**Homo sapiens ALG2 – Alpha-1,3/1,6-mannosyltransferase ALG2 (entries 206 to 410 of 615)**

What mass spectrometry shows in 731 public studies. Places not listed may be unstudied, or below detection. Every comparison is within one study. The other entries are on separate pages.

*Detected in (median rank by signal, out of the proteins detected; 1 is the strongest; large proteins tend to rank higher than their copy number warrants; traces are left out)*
- HMC3 cells  #3100 of 8100 (2 studies, 960 to 5200)
- THP-1 macrophages  #2600 of 5600 (4 studies, 2100 to 3600)
- neural progenitor cells  #2900 of 7300 (3 studies, 1900 to 4700)
- neural stem cells  #3200 of 8400 (2 studies, 3000 to 3300)
- CD4+ CAR-T cells  #2500 of 5100 (1 study)
- head and neck squamous cell carcinoma tumor  #3300 of 9200 (1 study)
- SW1463 cells  #3200 of 8600 (1 study)
- melanoma  #3000 of 7300 (1 study)
- SNU-C5 cells (Homo sapiens with Escherichia coli)  #3300 of 9100 (1 study)
- bone marrow mesenchymal stem cells  #2600 of 5500 (2 studies, 2500 to 2700)
- brain microvascular endothelial cells  #2500 of 5100 (4 studies, 2200 to 2800)
- SCaBER cells  #2600 of 5400 (1 study)
- pancreatic tumor epithelium  #2000 of 3200 (1 study)
- Tig120 fibroblasts  #2100 of 3500 (1 study)
- HFFF2 cells (Homo sapiens with Human betaherpesvirus 5)  #2900 of 6800 (1 study)
- umbilical vein endothelial cells  #2700 of 5900 (3 studies, 2700 to 3000)
- AC16 cells  #2800 of 6500 (2 studies, 1800 to 3900)
- Flp-In 293 cells  #3100 of 7700 (1 study)
- kidney tubular epithelial cells  #3400 of 9200 (1 study)
- skin-derived mast cells  #2200 of 4100 (1 study)
- lung tumor  #2700 of 5700 (4 studies, 1800 to 3200)
- iPSC-derived midbrain dopaminergic neurons  #2900 of 6800 (2 studies, 2000 to 3900)
- Caco-2 cells  #2700 of 6000 (4 studies, 2400 to 3600)
- lung  #2400 of 4600 (6 studies, 1600 to 4300)
- vertebra bone marrow  #2600 of 5400 (1 study)
- NCI-H929 cells  #3300 of 8500 (1 study)
- QH cells  #2100 of 3500 (1 study)
- OV81.2 cells  #3000 of 7200 (1 study)
- SaOS-2 cells  #2600 of 5400 (2 studies, 2200 to 3100)
- carotid atherosclerotic plaque  #2400 of 4400 (1 study)
- LS174T cells  #2800 of 6000 (1 study)
- Hep3B2.1-7 cells  #2900 of 6600 (1 study)
- TEX cells  #3000 of 6800 (1 study)
- BLM cells  #3200 of 7700 (1 study)
- DKFZ-BT40 cells  #2700 of 5600 (1 study)
- cardiac microtissues  #1900 of 2800 (1 study)
- cartilage chondrocytes  #2000 of 3100 (1 study)
- podocytes  #2000 of 2900 (1 study)
- bone marrow mesenchymal progenitor cells  #2100 of 3500 (1 study)
- HL-60 cells  #2800 of 5700 (3 studies, 2000 to 3400)
- LX-2 cells  #3100 of 7300 (2 studies)
- MCF-7 cells  #3000 of 6500 (18 studies, middle half 2300 to 3700)
- colon goblet cells  #3000 of 6800 (1 study)
- CuFi-5 cells  #2200 of 3700 (1 study)
- PC-3 cells  #3100 of 7200 (6 studies, 1800 to 3400)
- Panc 10.05 cells  #2700 of 5500 (1 study)
- urothelial cells  #3200 of 7500 (1 study)
- 293T cells  #3200 of 7600 (1 study)
- MDA-MB-415 cells  #2300 of 4000 (1 study)
- GP2d cells  #2900 of 6200 (1 study)
- tonsil  #2600 of 5000 (1 study)
- transplanted colon organoids  #3000 of 6700 (1 study)
- 293T cells (Homo sapiens with Severe acute respiratory syndrome coronavirus 2)  #3200 of 7600 (1 study)
- dentate gyrus  #2600 of 4900 (1 study)
- bladder cancer cell lines  #2600 of 4900 (1 study)
- intestinal epithelial cell monolayers  #2700 of 5500 (1 study)
- midbrain organoids  #2900 of 6300 (1 study)
- cancer-associated fibroblasts  #3000 of 6700 (2 studies, 2900 to 3200)
- U2OS cells  #3000 of 6700 (10 studies, middle half 2800 to 3400)
- cytotrophoblast progenitor cells  #2000 of 2900 (1 study)
- Calu-3 cells (Homo sapiens with Severe acute respiratory syndrome coronavirus 2)  #3200 of 7400 (4 studies, 2400 to 4500)
- stem cell-derived cerebral organoids  #2800 of 5600 (1 study)
- urinary bladder  #2500 of 4600 (1 study)
- blood neutrophils  #2400 of 4100 (5 studies, 1600 to 2900)
- SKOV3-IP1 cells  #3000 of 6300 (1 study)
- BeWo b30 cells  #2400 of 4000 (1 study)
- thyroid gland  #2400 of 4100 (2 studies, 2300 to 2600)
- trophectoderm-like cells  #3500 of 8600 (1 study)
- iPSC-derived cardiomyocytes  #3000 of 6400 (4 studies, 2400 to 4100)
- HFF-1 cells  #2800 of 5400 (3 studies, 1700 to 3200)
- retinal pigment epithelium  #3200 of 7100 (1 study)
- SNU-423 cells  #3100 of 6600 (1 study)
- paraganglioma  #2200 of 3500 (1 study)
- OE33 cells  #2600 of 4600 (2 studies, 2200 to 2900)
- SNU-C5 cells  #3400 of 8000 (1 study)
- renal proximal tubular epithelial cells  #3300 of 7500 (1 study)
- iPSC-derived neurons  #3200 of 6900 (5 studies, 2600 to 3700)
- colon  #2500 of 4400 (4 studies, 1900 to 3600)
- urothelial cells (Homo sapiens with BK polyomavirus)  #3300 of 7500 (1 study)
- aortic valve  #2400 of 3800 (1 study)
- low-density neutrophils  #2200 of 3200 (1 study)
- HT-1080 cells  #3500 of 8500 (2 studies, 2700 to 4300)
- MIA PaCa-2 cells  #3000 of 6100 (9 studies, middle half 2400 to 3200)
- HFFF-TERT fibroblasts (Homo sapiens with human cytomegalovirus)  #2900 of 5800 (1 study)
- cancer cell lines  #3200 of 6900 (2 studies, 2400 to 4000)
- renal proximal tubular epithelial cells (Homo sapiens with BK polyomavirus)  #3300 of 7500 (1 study)
- MV4-11 cells  #3200 of 7000 (4 studies, 2400 to 3900)
- ARPE-19 cells  #3500 of 8300 (1 study)
- A375R cells  #2900 of 5600 (1 study)
- HMy2.C1R cells  #3400 of 7700 (1 study)
- SW1990 cells  #3200 of 7000 (1 study)
- A549 cells (Homo sapiens with Human adenovirus C serotype 5)  #2900 of 5600 (1 study)
- OCI-AML3 cells  #2500 of 4100 (1 study)
- coronary artery endothelial cells  #2700 of 4800 (1 study)
- meibomian gland carcinoma cells  #2400 of 3800 (1 study)
- iPSC-derived astrocytes (Homo sapiens with JC polyomavirus)  #3400 of 7600 (1 study)
- Ramos cells  #3200 of 6700 (2 studies, 2700 to 3700)
- right atrial appendage  #2500 of 3900 (1 study)
- Capan-2 cells  #2700 of 4900 (1 study)
- SK-N-BE(2)-C cells  #2700 of 4700 (1 study)
- RKO cells  #3200 of 6700 (2 studies, 2700 to 3800)
- A2780 cells  #3400 of 7600 (2 studies, 3100 to 3700)
- induced pluripotent stem cells  #3500 of 7800 (13 studies, middle half 2400 to 3900)
- colorectal adenoma  #2800 of 5200 (2 studies, 2600 to 3100)
- iPSC-derived cardiac cells  #3300 of 6800 (1 study)
- naive pluripotent stem cells  #2600 of 4300 (1 study)
- MDA-MB-468 cells  #3700 of 8800 (2 studies, 3600 to 3800)
- KM12C cells  #3300 of 6800 (1 study)
- bronchial epithelial cells  #2700 of 4600 (2 studies, 2100 to 3300)
- white matter  #3300 of 6900 (1 study)
- HCT116 cells  #3300 of 6700 (17 studies, middle half 2700 to 3600)
- embryonic stem cells  #3400 of 7200 (5 studies, 2000 to 5800)
- dermal lymphatic endothelial cells  #2700 of 4600 (1 study)
- kidney cortex  #3200 of 6200 (1 study)
- A375 cells  #3200 of 6200 (9 studies, middle half 3100 to 3600)
- coronary artery smooth muscle cells  #2400 of 3600 (2 studies, 2200 to 2600)
- EBC-1 cells  #3400 of 7100 (1 study)
- HFFF-TERT fibroblasts (Homo sapiens with Human betaherpesvirus 5)  #3400 of 7000 (2 studies, 3200 to 3500)
- colorectal cancer organoids  #3200 of 6300 (2 studies, 2200 to 4200)
- iPSC-derived neural cells  #3700 of 8300 (1 study)
- CD34+ hematopoietic stem/progenitor cells  #3400 of 7000 (1 study)
- prefrontal cortex  #3800 of 8500 (1 study)
- giant cell tumor of bone cells  #3400 of 7000 (1 study)
- A431 cells  #3600 of 7900 (3 studies, 2700 to 4600)
- gastric cancer cell lines  #3500 of 7500 (1 study)
- SW480 cells  #3700 of 8200 (4 studies, 3100 to 4400)
- LNCaP AI cells  #3400 of 6700 (1 study)
- induced neurons  #3600 of 7600 (3 studies, 1400 to 5000)
- THP-1 macrophages (Homo sapiens with Vaccinia virus)  #3500 of 7200 (1 study)
- trophoblast stem cells  #3000 of 5200 (2 studies)
- MCF10A cells  #3400 of 6800 (4 studies, 2000 to 3500)
- bronchial epithelial cells (Homo sapiens with Severe acute respiratory syndrome-related coronavirus)  #3000 of 5400 (1 study)
- iPSC-derived midbrain progenitor cells  #3400 of 6700 (1 study)
- KM12 cells  #3100 of 5500 (2 studies, 2600 to 3500)
- temporal cortex  #2900 of 4800 (2 studies, 2300 to 3500)
- SUM159PT cells  #3200 of 6000 (4 studies, 2700 to 4500)
- HFF cells infected with parasites (Toxoplasma gondii with Homo sapiens)  #2600 of 4000 (1 study)
- A549 cells (Homo sapiens with Severe acute respiratory syndrome coronavirus 2)  #3200 of 6000 (2 studies, 2700 to 3800)
- EGI-1 cells  #3200 of 5800 (1 study)
- KMS-34 cells  #2900 of 4700 (1 study)
- neutrophils  #3000 of 5000 (1 study)
- 1BR3-hTERT cells  #3600 of 7400 (1 study)
- cardiac organoids  #3000 of 5200 (2 studies, 2000 to 4100)
- MelJuSo cells  #3500 of 6700 (1 study)
- T cells  #3100 of 5400 (1 study)
- LP-1 cells  #3800 of 8100 (1 study)
- 22Rv1 cells  #3400 of 6300 (4 studies, 3000 to 3900)
- diffuse intrinsic pontine glioma cells  #2600 of 3800 (1 study)
- H441 cells  #3800 of 7700 (2 studies, 3100 to 4400)
- peripheral blood leukemia cells  #3200 of 5600 (3 studies, 2700 to 3600)
- hTERT RPE-1 cells  #3800 of 7800 (2 studies, 3400 to 4100)
- pancreatic neuroendocrine neoplasm  #3600 of 7000 (1 study)
- iPSC-derived myoblasts  #3200 of 5700 (1 study)
- SH-SY5Y cells  #3800 of 8000 (8 studies, middle half 2900 to 4200)
- THP-1 cells  #3400 of 6200 (4 studies, 2000 to 4800)
- OKF6/TERT1 cells  #2800 of 4100 (1 study)
- OVCAR-8 cells  #3400 of 6300 (2 studies, 3300 to 3600)
- SK-OV-3 cells  #3000 of 4800 (1 study)
- peripheral blood AML blasts  #3200 of 5500 (1 study)
- blastocyst  #3300 of 5800 (1 study)
- T47D cells  #3500 of 6400 (2 studies, 3200 to 3700)
- A549 cells  #3600 of 6700 (22 studies, middle half 2500 to 3800)
- peripheral blood leukocytes  #2800 of 4100 (1 study)
- medulloblastoma tumor  #4000 of 8300 (1 study)
- T-REx-293 cells  #4100 of 8900 (1 study)
- A549-ACE2 cells (Homo sapiens with Severe acute respiratory syndrome-related coronavirus)  #3300 of 5700 (1 study)
- A549-ACE2 cells (Homo sapiens with Severe acute respiratory syndrome coronavirus 2)  #3400 of 6000 (2 studies, 3100 to 3700)
- myocardium  #3400 of 6000 (1 study)
- esophagus  #3400 of 5800 (3 studies, 1300 to 3400)
- KM12SM cells  #3600 of 6700 (1 study)
- SK-MEL-147 cells  #3900 of 8000 (1 study)
- colon organoids  #3800 of 7500 (1 study)
- prostate cancer cells  #4000 of 8400 (2 studies, 4000 to 4100)
- Merkel cell carcinoma xenograft tumor (Homo sapiens with Mus musculus)  #4600 of 11000 (1 study)
- HPAC cells  #3500 of 6100 (1 study)
- cortical organoids  #3500 of 6100 (1 study)
- U1 cells (Homo sapiens with Human immunodeficiency virus 1)  #3600 of 6400 (1 study)
- ovarian carcinoma  #3000 of 4400 (1 study)
- double-positive cells  #3400 of 5800 (1 study)
- bronchial epithelial cells (Homo sapiens with Severe acute respiratory syndrome coronavirus 2)  #3300 of 5400 (1 study)
- HCCLM3 cells  #3400 of 5800 (1 study)
- memory T cells  #3300 of 5500 (1 study)
- T-ALL cells  #3900 of 7500 (1 study)
- NCI-H1568 cells  #3800 of 7200 (1 study)
- HEK293T cells (Homo sapiens with Severe acute respiratory syndrome coronavirus 2)  #3300 of 5200 (1 study)
- GSC456 glioblastoma stem cells  #3800 of 7000 (1 study)
- Panc-1 cells  #3800 of 7200 (4 studies, 3000 to 4100)
- N/TERT keratinocytes  #3100 of 4700 (1 study)
- neurons  #3400 of 5800 (1 study)
- choroid plexus organoids  #3600 of 6300 (1 study)
- EA.hy926 cells  #4000 of 7900 (2 studies, 3400 to 4700)
- HFFF2 cells  #3700 of 6700 (1 study)
- RCC4 cells  #3600 of 6300 (1 study)
- Ewing sarcoma cells  #3900 of 7300 (1 study)
- A549-ACE2 cells  #3500 of 6000 (2 studies, 3200 to 3800)
- fibroblasts (Homo sapiens with Murine respirovirus)  #3900 of 7300 (1 study)
- CD4+CCR6+ T cells  #3200 of 5000 (1 study)
- endothelial colony forming cells  #4200 of 8300 (1 study)
- HAP1 cells  #3900 of 7200 (7 studies, 2000 to 5500)
- medulloblastoma  #4000 of 7700 (2 studies, 3900 to 4200)
- A673 cells  #3600 of 5900 (2 studies, 3200 to 4000)
- Ewing sarcoma xenograft tumors (Homo sapiens with Mus musculus)  #3500 of 5600 (1 study)
- HEK293 cells  #3900 of 7200 (19 studies, middle half 3000 to 4300)
- pelvis  #3400 of 5400 (1 study)
- kidney tubules  #3300 of 5000 (1 study)